== Caenorhabditis elegans CELE_F13C5.2 (Bromo domain-containing protein) ==

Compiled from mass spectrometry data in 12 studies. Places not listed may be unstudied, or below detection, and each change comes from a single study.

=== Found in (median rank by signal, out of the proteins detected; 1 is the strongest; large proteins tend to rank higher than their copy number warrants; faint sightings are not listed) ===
- embryo  no. 700 of 1900 (1 study)
- dauer larva  no. 1600 of 3100 (1 study)
- whole organism  no. 2100 of 4900 (2 studies, 1600 to 2700)
- whole body  no. 2500 of 5000 (2 studies, 2000 to 3100)
- larva  no. 2100 of 3300 (1 study)
- young adult  no. 3200 of 5400 (1 study)
- whole animal  no. 3300 of 5500 (2 studies, 3100 to 3500)

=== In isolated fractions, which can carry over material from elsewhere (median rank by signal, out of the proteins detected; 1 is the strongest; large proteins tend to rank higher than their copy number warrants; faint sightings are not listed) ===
- whole-animal lysate, soluble fraction  no. 1100 of 4000 (1 study)

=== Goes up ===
- whole L1 larvae of Caenorhabditis elegans (wild type N2) | UV-B (60 mJ/cm2, 6 h) vs mock treatment | 1.7-fold (n=5)
- whole L1 larvae of Caenorhabditis elegans lin-52(n771) mutants | UV-B (60 mJ/cm2, 6 h) vs mock treatment | 1.7-fold (n=5)
- whole Caenorhabditis elegans worms | ufd-3 mutant vs wild type | 2.1-fold (n=3)
- insoluble fraction of lysate from non-synchronized hsp-17 deletion Caenorhabditis elegans heated at 37 °C | added Hsp16.2 vs no added chaperone | 4.5-fold (n=4)
- whole adult C. elegans worms | day 15 vs day 1 of adulthood, wild type | 1.8-fold (n=4)
- whole adult Caenorhabditis elegans worms fed E. coli HT115 | adult day 12 vs adult day 2, both control RNAi | 3.7-fold (n=5)